PC 18:1_21:1

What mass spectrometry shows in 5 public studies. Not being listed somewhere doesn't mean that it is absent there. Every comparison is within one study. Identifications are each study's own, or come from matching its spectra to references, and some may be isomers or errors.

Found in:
MIA PaCa-2 cells (Homo sapiens)  2 studies
A375 cells (Homo sapiens)  1 study
RCC4 cells (Homo sapiens)  1 study
CD8+ T cells (Mus musculus)  1 study